**Protein phosphatase (TCDM_04007), Trypanosoma cruzi**

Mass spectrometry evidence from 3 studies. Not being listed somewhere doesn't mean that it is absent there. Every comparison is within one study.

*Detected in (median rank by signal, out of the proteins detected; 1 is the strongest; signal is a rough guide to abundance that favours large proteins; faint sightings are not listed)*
• cultured cells  #1300 of 3400 (2 studies, 880 to 1700)
• cultured cells  #1000 of 1900 (1 study)
• cultured cells (Trypanosoma cruzi with Rattus norvegicus)  #1400 of 3100 (1 study)

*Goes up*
• metacyclic trypomastigotes vs epimastigotes, in Trypanosoma cruzi Sylvio X10 metacyclic trypomastigotes purified from culture vs Trypanosoma cruzi Sylvio X10 epimastigotes from axenic culture: 1.7x (n=4)
• cell-derived trypomastigotes vs epimastigotes, in Trypanosoma cruzi Sylvio X10 cell culture-derived trypomastigotes from infected H9-C2 cardiomyocyte cultures vs Trypanosoma cruzi Sylvio X10 epimastigotes from axenic culture: 1.5x (n=4)